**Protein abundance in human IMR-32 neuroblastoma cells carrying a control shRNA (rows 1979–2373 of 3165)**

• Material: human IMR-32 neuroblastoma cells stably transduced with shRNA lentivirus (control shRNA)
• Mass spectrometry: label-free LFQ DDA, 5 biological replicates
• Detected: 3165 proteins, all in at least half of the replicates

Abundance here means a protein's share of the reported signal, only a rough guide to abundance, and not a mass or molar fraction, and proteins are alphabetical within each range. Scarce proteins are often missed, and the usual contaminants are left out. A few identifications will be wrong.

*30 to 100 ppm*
• Alanine--tRNA ligase, mitochondrial (AARS2) [Q5JTZ9]
• ATP-binding cassette sub-family D member 3 (ABCD3) [P28288]
• Golgi resident protein GCP60 (ACBD3) [Q9H3P7]
• Disintegrin and metalloproteinase domain-containing protein 10 (ADAM10) [O14672]
• Acireductone dioxygenase (ADI1) [Q9BV57]
• Proteasomal ubiquitin receptor ADRM1 (ADRM1) [Q16186]
• Mitochondrial inner membrane m-AAA protease component AFG3L2 (AFG3L2) [Q9Y4W6]
• Arf-GAP with GTPase, ANK repeat and PH domain-containing protein 3 (AGAP3) [Q96P47]
• Axin interactor, dorsalization-associated protein (AIDA) [Q96BJ3]
• AMP deaminase 2 (AMPD2) [Q01433]
• Ankyrin repeat domain-containing protein 17 (ANKRD17) [O75179]
• AP-1 complex subunit beta-1 (AP1B1) [Q10567]
• AP-3 complex subunit mu-1 (AP3M1) [Q9Y2T2]
• AP-3 complex subunit sigma-1 (AP3S1) [Q92572]
• Acylamino-acid-releasing enzyme (APEH) [P13798]
• Rho GTPase-activating protein 1 (ARHGAP1) [Q07960]
• E3 ubiquitin-protein ligase ARIH1 (ARIH1) [Q9Y4X5]
• ADP-ribosylation factor-like protein 1 (ARL1) [P40616]
• Actin-related protein 2/3 complex subunit 5-like protein (ARPC5L) [Q9BPX5]
• Tether containing UBX domain for GLUT4 (ASPSCR1) [Q9BZE9]
• Isoaspartyl peptidase/L-asparaginase (ASRGL1) [Q7L266]
• ATPase family AAA domain-containing protein 3A (ATAD3A) [Q9NVI7]
• Endoplasmic reticulum transmembrane helix translocase (ATP13A1) [Q9HD20]
• Plasma membrane calcium-transporting ATPase 1 (ATP2B1) [P20020]
• Plasma membrane calcium-transporting ATPase 2 (ATP2B2) [Q01814]
• ATP synthase F(0) complex subunit j, mitochondrial (ATP5MJ) [P56378]
• V-type proton ATPase 116 kDa subunit a 1 (ATP6V0A1) [Q93050]
• Transcriptional regulator ATRX (ATRX) [P46100]
• Ataxin-2 (ATXN2) [Q99700]
• BAG family molecular chaperone regulator 2 (BAG2) [O95816]
• Mitochondrial chaperone BCS1 (BCS1L) [Q9Y276]
• Protein bicaudal D homolog 1 (BICD1) [Q96G01]
• Bromodomain-containing protein 4 (BRD4) [O60885]
• Protein BUD31 homolog (BUD31) [P41223]
• Protein C10 (C12orf57) [Q99622]
• Splicing factor C9orf78 (C9orf78) [Q9NZ63]
• Voltage-dependent R-type calcium channel subunit alpha-1E (CACNA1E) [Q15878]
• Calcium/calmodulin-dependent protein kinase type II subunit delta (CAMK2D) [Q13557]
• Calpain-1 catalytic subunit (CAPN1) [P07384]
• Calpain small subunit 1 (CAPNS1) [P04632]
• Peripheral plasma membrane protein CASK (CASK) [O14936]
• Coiled-coil domain-containing protein 6 (CCDC6) [Q16204]
• Pre-mRNA-processing factor 17 (CDC40) [O60508]
• Cyclin-dependent kinase 12 (CDK12) [Q9NYV4]
• Chromodomain-helicase-DNA-binding protein 7 (CHD7) [Q9P2D1]
• CDGSH iron-sulfur domain-containing protein 1 (CISD1) [Q9NZ45]
• CLIP-associating protein 1 (CLASP1) [Q7Z460]
• Calmegin (CLGN) [O14967]
• Clathrin interactor 1 (CLINT1) [Q14677]
• Putative lipid scramblase CLPTM1 (CLPTM1) [O96005]
• Carboxymethylenebutenolidase homolog (CMBL) [Q96DG6]
• Cytochrome c oxidase assembly factor 6 homolog (COA6) [Q5JTJ3]
• Bifunctional coenzyme A synthase (COASY) [Q13057]
• Coatomer subunit epsilon (COPE) [O14579]
• Coatomer subunit gamma-1 (COPG1) [Q9Y678]
• Coatomer subunit gamma-2 (COPG2) [Q9UBF2]
• 2-methoxy-6-polyprenyl-1,4-benzoquinol methylase, mitochondrial (COQ5) [Q5HYK3]
• Atypical kinase COQ8A, mitochondrial (COQ8A) [Q8NI60]
• Heme A synthase COX15 (COX15) [Q7KZN9]
• Complexin-1 (CPLX1) [O14810]
• Copine-3 (CPNE3) [O75131]
• Cleavage and polyadenylation specificity factor subunit 1 (CPSF1) [Q10570]
• Adapter molecule crk (CRK) [P46108]
• Cleavage stimulation factor subunit 1 (CSTF1) [Q05048]
• CTP synthase 2 (CTPS2) [Q9NRF8]
• RNA polymerase-associated protein CTR9 homolog (CTR9) [Q6PD62]
• Protein CUSTOS (CUSTOS) [Q96C57]
• Spliceosome-associated protein CWC15 homolog (CWC15) [Q9P013]
• Dolichyl-diphosphooligosaccharide--protein glycosyltransferase subunit DAD1 (DAD1) [P61803]
• Small ribosomal subunit protein mS29 (DAP3) [P51398]
• Protocadherin-23 (DCHS2) [Q6V1P9]
• Deoxycytidine kinase (DCK) [P27707]
• Dynactin subunit 3 (DCTN3) [O75935]
• Neuronal migration protein doublecortin (DCX) [O43602]
• L-xylulose reductase (DCXR) [Q7Z4W1]
• D-dopachrome decarboxylase (DDT) [P30046]
• ATP-dependent RNA helicase DDX19A (DDX19A/DDX19B) [Q9NUU7]
• Probable ATP-dependent RNA helicase DDX27 (DDX27) [Q96GQ7]
• Probable ATP-dependent RNA helicase DDX56 (DDX56) [Q9NY93]
• Deoxyhypusine synthase (DHPS) [P49366]
• ATP-dependent RNA helicase DHX29 (DHX29) [Q7Z478]
• Probable ATP-dependent RNA helicase DHX40 (DHX40) [Q8IX18]
• Dimethyladenosine transferase (DIMT1) [Q9UNQ2]
• DnaJ homolog subfamily C member 11 (DNAJC11) [Q9NVH1]
• DnaJ homolog subfamily C member 7 (DNAJC7) [Q99615]
• DnaJ homolog subfamily C member 8 (DNAJC8) [O75937]
• Dynamin-1 (DNM1) [Q05193]
• Dual specificity protein phosphatase 12 (DUSP12) [Q9UNI6]
• Dual specificity protein phosphatase 3 (DUSP3) [P51452]
• Probable rRNA-processing protein EBP2 (EBNA1BP2) [Q99848]
• ER membrane protein complex subunit 3 (EMC3) [Q9P0I2]
• Protein 4.1 (EPB41) [P11171]
• Epidermal growth factor receptor substrate 15-like 1 (EPS15L1) [Q9UBC2]
• ERI1 exoribonuclease 3 (ERI3) [O43414]
• ESF1 homolog (ESF1) [Q9H501]
• Ethanolamine kinase 1 (ETNK1) [Q9HBU6]
• Exosome complex component RRP45 (EXOSC9) [Q06265]
• Acyl-CoA 6-desaturase (FADS2) [O95864]
• FAD synthase (FLAD1) [Q8NFF5]
• Forkhead box protein K1 (FOXK1) [P85037]
• Fibronectin type III and SPRY domain-containing protein 1 (FSD1) [Q9BTV5]
• pre-rRNA 2'-O-ribose RNA methyltransferase FTSJ3 (FTSJ3) [Q8IY81]
• RNA-binding protein FXR2 (FXR2) [P51116]
• Glucose-6-phosphate 1-dehydrogenase (G6PD) [P11413]
• GA-binding protein alpha chain (GABPA) [Q06546]
• Glutamate--cysteine ligase regulatory subunit (GCLM) [P48507]
• Golgi to ER traffic protein 4 homolog (GET4) [Q7L5D6]
• Elongation factor G, mitochondrial (GFM1) [Q96RP9]
• Glucose-induced degradation protein 8 homolog (GID8) [Q9NWU2]
• Glycine dehydrogenase (decarboxylating), mitochondrial (GLDC) [P23378]
• Golgi apparatus protein 1 (GLG1) [Q92896]
• GDP-mannose 4,6 dehydratase (GMDS) [O60547]
• Guanine nucleotide-binding protein subunit beta-4 (GNB4) [Q9HAV0]
• Guanine nucleotide-binding protein-like 1 (GNL1) [P36915]
• Golgin subfamily A member 3 (GOLGA3) [Q08378]
• Gephyrin (GPHN) [Q9NQX3]
• G-patch domain and KOW motifs-containing protein (GPKOW) [Q92917]
• Glutathione synthetase (GSS) [P48637]
• Glutathione S-transferase kappa 1 (GSTK1) [Q9Y2Q3]
• Transcription initiation factor IIB (GTF2B) [Q00403]
• General transcription factor IIF subunit 1 (GTF2F1) [P35269]
• General transcription factor 3C polypeptide 2 (GTF3C2) [Q8WUA4]
• GTP-binding protein 4 (GTPBP4) [Q9BZE4]
• Guanylate kinase (GUK1) [Q16774]
• Histone H2B type F-S (H2BC12L) [P57053]
• Holocytochrome c-type synthase (HCCS) [P53701]
• 3-hydroxyisobutyryl-CoA hydrolase, mitochondrial (HIBCH) [Q6NVY1]
• High mobility group protein 20A (HMG20A) [Q9NP66]
• Heme oxygenase 2 (HMOX2) [P30519]
• Heat shock 70 kDa protein 14 (HSPA14) [Q0VDF9]
• 2-hydroxyacyl-CoA lyase 2 (ILVBL) [A1L0T0]
• Inosine-5'-monophosphate dehydrogenase 1 (IMPDH1) [P20839]
• Importin-4 (IPO4) [Q8TEX9]
• Insulin gene enhancer protein ISL-1 (ISL1) [P61371]
• Isovaleryl-CoA dehydrogenase, mitochondrial (IVD) [P26440]
• Protein IWS1 homolog (IWS1) [Q96ST2]
• Bifunctional arginine demethylase and lysyl-hydroxylase JMJD6 (JMJD6) [Q6NYC1]
• Alpha-ketoglutarate dehydrogenase component 4 (KGD4) [P82909]
• Kinesin-like protein KIF2A (KIF2A) [O00139]
• Laminin subunit beta-1 (LAMB1) [P07942]
• Ragulator complex protein LAMTOR2 (LAMTOR2) [Q9Y2Q5]
• Lipid droplet-associated hydrolase (LDAH) [Q9H6V9]
• RNA polymerase-associated protein LEO1 (LEO1) [Q8WVC0]
• LIM domain and actin-binding protein 1 (LIMA1) [Q9UHB6]
• LIM domain-containing protein 2 (LIMD2) [Q9BT23]
• Protein LRATD1 (LRATD1) [Q96KN4]
• Leucine-rich repeat and WD repeat-containing protein 1 (LRWD1) [Q9UFC0]
• U6 snRNA-associated Sm-like protein LSm6 (LSM6) [P62312]
• Acyl-protein thioesterase 2 (LYPLA2) [O95372]
• Complex III assembly factor LYRM7 (LYRM7) [Q5U5X0]
• ADP-ribose glycohydrolase MACROD1 (MACROD1) [Q9BQ69]
• Dual specificity mitogen-activated protein kinase kinase 6 (MAP2K6) [P52564]
• MARCKS-related protein (MARCKSL1) [P49006]
• Multiple coagulation factor deficiency protein 2 (MCFD2) [Q8NI22]
• Mediator of DNA damage checkpoint protein 1 (MDC1) [Q14676]
• Homeobox protein Meis1 (MEIS1/MEIS2) [O00470]
• eEF1A lysine and N-terminal methyltransferase (METTL13) [Q8N6R0]
• RNA-binding protein MEX3A (MEX3A) [A1L020]
• Proliferation marker protein Ki-67 (MKI67) [P46013]
• MOB kinase activator 1A (MOB1A/MOB1B) [Q9H8S9]
• Mortality factor 4-like protein 1 (MORF4L1) [H0YLJ3]
• Myosin phosphatase Rho-interacting protein (MPRIP) [A0A494BZV2]
• Large ribosomal subunit protein uL10m (MRPL10) [Q7Z7H8]
• Large ribosomal subunit protein bL17m (MRPL17) [Q9NRX2]
• Large ribosomal subunit protein uL24m (MRPL24) [Q96A35]
• Large ribosomal subunit protein mL38 (MRPL38) [Q96DV4]
• Large ribosomal subunit protein mL41 (MRPL41) [Q8IXM3]
• Large ribosomal subunit protein uL29m (MRPL47) [Q9HD33]
• Large ribosomal subunit protein mL48 (MRPL48) [Q96GC5]
• Large ribosomal subunit protein mL55 (MRPL55) [Q7Z7F7]
• Large ribosomal subunit protein mL63 (MRPL57) [Q9BQC6]
• Small ribosomal subunit protein uS11m (MRPS11) [P82912]
• Small ribosomal subunit protein uS14m (MRPS14) [O60783]
• Small ribosomal subunit protein mS40 (MRPS18B) [Q9Y676]
• Small ribosomal subunit protein uS2m (MRPS2) [Q9Y399]
• Small ribosomal subunit protein mS23 (MRPS23) [Q9Y3D9]
• Small ribosomal subunit protein mS31 (MRPS31) [Q92665]
• Small ribosomal subunit protein uS9m (MRPS9) [P82933]
• Mitochondrial amidoxime-reducing component 1 (MTARC1) [Q5VT66]
• Metaxin-2 (MTX2) [O75431]
• N-myc proto-oncogene protein (MYCN) [P04198]
• N-alpha-acetyltransferase 25, NatB auxiliary subunit (NAA25) [Q14CX7]
• Beta-soluble NSF attachment protein (NAPB) [Q9H115]
• Condensin complex subunit 3 (NCAPG) [Q9BPX3]
• Nuclear cap-binding protein subunit 2 (NCBP2) [P52298]
• Nicastrin (NCSTN) [Q92542]
• NADH dehydrogenase [ubiquinone] 1 alpha subcomplex subunit 11 (NDUFA11) [Q86Y39]
• NADH dehydrogenase [ubiquinone] 1 alpha subcomplex subunit 2 (NDUFA2) [O43678]
• NADH dehydrogenase [ubiquinone] 1 alpha subcomplex subunit 7 (NDUFA7) [O95182]
• NADH dehydrogenase [ubiquinone] 1 beta subcomplex subunit 1 (NDUFB1) [O75438]
• NADH dehydrogenase [ubiquinone] 1 beta subcomplex subunit 5, mitochondrial (NDUFB5) [O43674]
• NADH dehydrogenase [ubiquinone] 1 subunit C2 (NDUFC2/NDUFC2-KCTD14) [O95298]
• NADH dehydrogenase [ubiquinone] iron-sulfur protein 4, mitochondrial (NDUFS4) [O43181]
• NADH dehydrogenase [ubiquinone] iron-sulfur protein 5 (NDUFS5) [O43920]
• NADH dehydrogenase [ubiquinone] iron-sulfur protein 6, mitochondrial (NDUFS6) [O75380]
• Neurofilament medium polypeptide (NEFM) [P07197]
• Negative elongation factor B (NELFB) [Q8WX92]
• Neurofibromin (NF1) [P21359]
• Nuclear transcription factor Y subunit gamma (NFYC) [Q5T6K5]
• 60S ribosomal export protein NMD3 (NMD3) [Q96D46]
• Nucleoside diphosphate kinase, mitochondrial (NME4) [O00746]
• Nitric oxide synthase-interacting protein (NOSIP) [Q9Y314]
• Nuclear respiratory factor 1 (NRF1) [Q16656]
• Cytosolic purine 5'-nucleotidase (NT5C2) [P49902]
• Cytosolic 5'-nucleotidase 3A (NT5C3A) [Q9H0P0]
• 5'-nucleotidase domain-containing protein 1 (NT5DC1) [Q5TFE4]
• Nucleoporin NUP188 (NUP188) [Q5SRE5]
• Nuclear pore complex protein Nup205 (NUP205) [Q92621]
• Nucleoporin Nup37 (NUP37) [Q8NFH4]
• Nucleoporin p54 (NUP54) [Q7Z3B4]
• Nuclear pore glycoprotein p62 (NUP62) [P37198]
• Nuclear RNA export factor 1 (NXF1) [Q9UBU9]
• Serine/threonine-protein kinase OSR1 (OXSR1) [O95747]
• Prolyl 4-hydroxylase subunit alpha-1 (P4HA1) [P13674]
• RNA polymerase II-associated factor 1 homolog (PAF1) [Q8N7H5]
• Polyadenylate-binding protein-interacting protein 1 (PAIP1) [Q9H074]
• POZ-, AT hook-, and zinc finger-containing protein 1 (PATZ1) [Q9HBE1]
• Lymphokine-activated killer T-cell-originated protein kinase (PBK) [Q96KB5]
• Sister chromatid cohesion protein PDS5 homolog A (PDS5A) [Q29RF7]
• Astrocytic phosphoprotein PEA-15 (PEA15) [Q15121]
• Peroxisomal biogenesis factor 19 (PEX19) [P40855]
• Phosphopentomutase (PGM2) [Q96G03]
• Phosphoacetylglucosamine mutase (PGM3) [O95394]
• PHD finger protein 10 (PHF10) [Q8WUB8]
• PIH1 domain-containing protein 1 (PIH1D1) [Q9NWS0]
• Phosphatidylinositol 4-phosphate 3-kinase C2 domain-containing subunit alpha (PIK3C2A) [O00443]
• Phosphatidylinositol 5-phosphate 4-kinase type-2 gamma (PIP4K2C) [Q8TBX8]
• Phospholipase A-2-activating protein (PLAA) [Q9Y263]
• Mitochondrial-processing peptidase subunit beta (PMPCB) [O75439]
• Protein O-glucosyltransferase 2 (POGLUT2) [Q6UW63]
• DNA polymerase delta catalytic subunit (POLD1) [P28340]
• DNA-directed RNA polymerase I subunit RPA2 (POLR1B) [Q9H9Y6]
• DNA-directed RNA polymerases I and III subunit RPAC2 (POLR1D) [P0DPB6]
• DNA-directed RNA polymerase II subunit RPB11-a (POLR2J/POLR2J3/POLR2J2) [P52435]
• HCG2039996 (PPAN-P2RY11) [A0A0B4J1V8]
• Peptidyl-prolyl cis-trans isomerase G (PPIG) [Q13427]
• Peptidyl-prolyl cis-trans isomerase H (PPIH) [O43447]
• Peptidyl-prolyl cis-trans isomerase-like 4 (PPIL4) [Q8WUA2]
• Protein phosphatase 1 regulatory subunit 14B (PPP1R14B) [Q96C90]
• Serine/threonine-protein phosphatase 2A 65 kDa regulatory subunit A beta isoform (PPP2R1B) [P30154]
• Serine/threonine-protein phosphatase 4 regulatory subunit 2 (PPP4R2) [Q9NY27]
• Serine/threonine-protein phosphatase 4 regulatory subunit 3A (PPP4R3A) [Q6IN85]
• Proline-rich protein PRCC (PRCC) [Q92733]
• DNA primase small subunit (PRIM1) [P49642]
• DNA primase large subunit (PRIM2) [P49643]
• cAMP-dependent protein kinase type I-alpha regulatory subunit (PRKAR1A) [P10644]
• cAMP-dependent protein kinase type II-beta regulatory subunit (PRKAR2B) [P31323]
• Pre-mRNA-splicing factor 38B (PRPF38B) [Q5VTL8]
• Phosphoribosyl pyrophosphate synthase-associated protein 1 (PRPSAP1) [Q14558]
• Protein PRRC1 (PRRC1) [Q96M27]
• 26S proteasome non-ATPase regulatory subunit 9 (PSMD9) [O00233]
• Proteasome activator complex subunit 1 (PSME1) [Q06323]
• PSME3-interacting protein (PSME3IP1) [Q9GZU8]
• Proteasome activator complex subunit 4 (PSME4) [Q14997]
• Proteasome assembly chaperone 2 (PSMG2) [Q969U7]
• Prostaglandin E synthase 2 (PTGES2) [Q9H7Z7]
• Receptor-type tyrosine-protein phosphatase F (PTPRF) [P10586]
• Pumilio homolog 1 (PUM1) [Q14671]
• Pumilio homolog 3 (PUM3) [Q15397]
• Pseudouridylate synthase 1 homolog (PUS1) [Q9Y606]
• KH domain-containing RNA-binding protein QKI (QKI) [Q96PU8]
• Queuine tRNA-ribosyltransferase accessory subunit 2 (QTRT2) [Q9H974]
• Ras-related protein Rab-2B (RAB2B) [Q8WUD1]
• Ras-related protein Rab-3A (RAB3A) [P20336]
• Ras-related protein Rab-5B (RAB5B) [P61020]
• Rab9 effector protein with kelch motifs (RABEPK) [Q7Z6M1]
• Geranylgeranyl transferase type-2 subunit beta (RABGGTB) [P53611]
• Rab-like protein 6 (RABL6) [Q3YEC7]
• Ras-related C3 botulinum toxin substrate 3 (RAC3) [P60763]
• Double-strand-break repair protein rad21 homolog (RAD21) [O60216]
• E3 SUMO-protein ligase RanBP2 (RANBP2) [P49792]
• Ras-related protein Rap-1A (RAP1A) [P62834]
• Retinoblastoma-binding protein 5 (RBBP5) [Q15291]
• RNA-binding protein 12B (RBM12B) [Q8IXT5]
• Pre-mRNA-splicing factor RBM22 (RBM22) [Q9NW64]
• RNA-binding protein 26 (RBM26) [Q5T8P6]
• RNA-binding protein 42 (RBM42) [Q9BTD8]
• Recombining binding protein suppressor of hairless (RBPJ) [Q06330]
• REST corepressor 2 (RCOR2) [Q8IZ40]
• RalBP1-associated Eps domain-containing protein 1 (REPS1) [Q96D71]
• Reticulophagy regulator 3 (RETREG3) [Q86VR2]
• Replication factor C subunit 1 (RFC1) [P35251]
• Replication factor C subunit 2 (RFC2) [P35250]
• Ribonuclease H2 subunit A (RNASEH2A) [O75792]
• Ribulose-phosphate 3-epimerase (RPE) [Q96AT9]
• Large ribosomal subunit protein eL19 (RPL19) [P84098]
• Ribonuclease P protein subunit p30 (RPP30) [P78346]
• Small ribosomal subunit protein eS4, Y isoform 1 (RPS4Y1) [P22090]
• Pseudouridylate synthase RPUSD2 (RPUSD2) [Q8IZ73]
• RRP15-like protein (RRP15) [Q9Y3B9]
• U3 small nucleolar RNA-interacting protein 2 (RRP9) [O43818]
• Ribosome biogenesis regulatory protein homolog (RRS1) [Q15050]
• RNA 3'-terminal phosphate cyclase (RTCA) [O00442]
• Deoxynucleoside triphosphate triphosphohydrolase SAMHD1 (SAMHD1) [Q9Y3Z3]
• Sorting and assembly machinery component 50 homolog (SAMM50) [Q9Y512]
• Histone deacetylase complex subunit SAP18 (SAP18) [O00422]
• Scavenger receptor class B member 1 (SCARB1) [Q8WTV0]
• Sec1 family domain-containing protein 1 (SCFD1) [Q8WVM8]
• Selenocysteine lyase (SCLY) [Q96I15]
• Stromal cell-derived factor 2-like protein 1 (SDF2L1) [Q9HCN8]
• Protein transport protein Sec23B (SEC23B) [Q15437]
• Protein transport protein Sec24C (SEC24C) [P53992]
• Seizure 6-like protein (SEZ6L) [Q9BYH1]
• Splicing factor 3B subunit 4 (SF3B4) [Q15427]
• Sideroflexin-3 (SFXN3) [Q9BWM7]
• Endophilin-B1 (SH3GLB1) [Q9Y371]
• Chloride anion exchanger (SLC26A3) [P40879]
• Solute carrier family 2, facilitated glucose transporter member 1 (SLC2A1) [P11166]
• Zinc transporter ZIP10 (SLC39A10) [Q9ULF5]
• Large neutral amino acids transporter small subunit 1 (SLC7A5) [Q01650]
• Mothers against decapentaplegic homolog 1 (SMAD1) [Q15797]
• Mothers against decapentaplegic homolog 4 (SMAD4) [Q13485]
• SWI/SNF-related matrix-associated actin-dependent regulator of chromatin subfamily A containing DEAD/H box 1 (SMARCAD1) [Q9H4L7]
• SWI/SNF-related matrix-associated actin-dependent regulator of chromatin subfamily D member 2 (SMARCD2) [Q92925]
• Structural maintenance of chromosomes flexible hinge domain-containing protein 1 (SMCHD1) [A6NHR9]
• Sorting nexin-18 (SNX18) [Q96RF0]
• Sorting nexin-27 (SNX27) [Q96L92]
• Sorting nexin-3 (SNX3) [O60493]
• Sorting nexin-6 (SNX6) [Q9UNH7]
• Sortilin (SORT1) [Q99523]
• Spartin (SPART) [Q8N0X7]
• Spindlin-1 (SPIN1) [Q9Y657]
• Signal recognition particle subunit SRP54 (SRP54) [P61011]
• Single-stranded DNA-binding protein, mitochondrial (SSBP1) [Q04837]
• Cohesin subunit SA-2 (STAG2) [Q8N3U4]
• Double-stranded RNA-binding protein Staufen homolog 1 (STAU1) [O95793]
• Double-stranded RNA-binding protein Staufen homolog 2 (STAU2) [Q9NUL3]
• Serine/threonine-protein kinase 25 (STK25) [O00506]
• Dolichyl-diphosphooligosaccharide--protein glycosyltransferase subunit STT3A (STT3A) [P46977]
• Dolichyl-diphosphooligosaccharide--protein glycosyltransferase subunit STT3B (STT3B) [Q8TCJ2]
• ATP-dependent RNA helicase SUPV3L1, mitochondrial (SUPV3L1) [Q8IYB8]
• Sushi domain-containing protein 5 (SUSD5) [O60279]
• Synaptopodin 2 (SYNPO2) [H0Y9Y3]
• Synaptotagmin-like protein 4 (SYTL4) [Q96C24]
• Transgelin (TAGLN) [Q01995]
• Tubulin-specific chaperone C (TBCC) [Q15814]
• Transcription factor 12 (TCF12) [Q99081]
• Transcription factor E2-alpha (TCF3) [X6REB3]
• THO complex subunit 5 (THOC5) [Q13769]
• THO complex subunit 6 (THOC6) [Q86W42]
• Mitochondrial import inner membrane translocase subunit Tim23 (TIMM23/TIMM23B) [O14925]
• Thymidine kinase, cytosolic (TK1) [P04183]
• Toll-like receptor 9 (TLR9) [Q9NR96]
• Transmembrane 9 superfamily member 3 (TM9SF3) [Q9HD45]
• Transmembrane emp24 domain-containing protein 4 (TMED4) [Q7Z7H5]
• Transmembrane protein 132A (TMEM132A) [Q24JP5]
• Sigma intracellular receptor 2 (TMEM97) [Q5BJF2]
• Protein disulfide-isomerase TMX3 (TMX3) [Q96JJ7]
• Transportin-3 (TNPO3) [Q9Y5L0]
• Mitochondrial import receptor subunit TOM34 (TOMM34) [Q15785]
• Transcription intermediary factor 1-alpha (TRIM24) [O15164]
• E3 ubiquitin/ISG15 ligase TRIM25 (TRIM25) [Q14258]
• Triple functional domain protein (TRIO) [O75962]
• tRNA (adenine(58)-N(1))-methyltransferase non-catalytic subunit TRM6 (TRMT6) [Q9UJA5]
• CCA tRNA nucleotidyltransferase 1, mitochondrial (TRNT1) [Q96Q11]
• TSC22 domain family protein 2 (TSC22D2) [O75157]
• Pre-rRNA-processing protein TSR1 homolog (TSR1) [Q2NL82]
• Tetratricopeptide repeat protein 1 (TTC1) [Q99614]
• Tetratricopeptide repeat protein 4 (TTC4) [O95801]
• Gamma-tubulin complex component 3 (TUBGCP3) [Q96CW5]
• Alpha-taxilin (TXLNA) [P40222]
• NEDD8-activating enzyme E1 catalytic subunit (UBA3) [Q8TBC4]
• Ubiquitin-like modifier-activating enzyme 5 (UBA5) [Q9GZZ9]
• Ubiquitin-like modifier-activating enzyme 6 (UBA6) [A0AVT1]
• Ubiquitin-conjugating enzyme E2 R2 (UBE2R2) [Q712K3]
• Putative E3 ubiquitin-protein ligase UBR7 (UBR7) [Q8N806]
• UBX domain-containing protein 7 (UBXN7) [O94888]
• Ubiquitin-fold modifier-conjugating enzyme 1 (UFC1) [Q9Y3C8]
• Protein unc-119 homolog B (UNC119B) [A6NIH7]
• Ubiquinol-cytochrome c reductase complex assembly factor 1 (UQCC1) [Q9NVA1]
• General vesicular transport factor p115 (USO1) [O60763]
• Ubiquitin carboxyl-terminal hydrolase 15 (USP15) [Q9Y4E8]
• U3 small nucleolar RNA-associated protein 14 homolog A (UTP14A) [Q9BVJ6]
• U3 small nucleolar RNA-associated protein 18 homolog (UTP18) [Q9Y5J1]
• Vacuolar protein-sorting-associated protein 25 (VPS25) [Q9BRG1]
• Vacuolar protein sorting-associated protein 45 (VPS45) [Q9NRW7]
• Vacuolar protein sorting-associated protein 4A (VPS4A) [Q9UN37]
• Vacuolar protein sorting-associated protein 4B (VPS4B) [O75351]
• WD repeat-containing protein 26 (WDR26) [Q9H7D7]
• WD repeat-containing protein 3 (WDR3) [Q9UNX4]
• pre-mRNA 3' end processing protein WDR33 (WDR33) [Q9C0J8]
• WD repeat-containing protein 36 (WDR36) [Q8NI36]
• WD repeat-containing protein 48 (WDR48) [Q8TAF3]
• WD repeat-containing protein 75 (WDR75) [Q8IWA0]
• Pre-mRNA-splicing regulator WTAP (WTAP) [Q15007]
• Xyloside xylosyltransferase 1 (XXYLT1) [Q8NBI6]
• Tyrosine--tRNA ligase, mitochondrial (YARS2) [Q9Y2Z4]
• Ubiquitin thioesterase OTU1 (YOD1) [Q5VVQ6]
• YTH domain-containing protein 1 (YTHDC1) [Q96MU7]
• Zinc finger CCCH domain-containing protein 15 (ZC3H15) [Q8WU90]
• Zinc finger CCCH domain-containing protein 4 (ZC3H4) [Q9UPT8]
• Zinc finger CCCH-type antiviral protein 1 (ZC3HAV1) [Q7Z2W4]
• Zinc finger protein 24 (ZNF24) [P17028]
• Zinc finger protein 512 (ZNF512) [Q96ME7]
• Zinc finger protein ZPR1 (ZPR1) [O75312]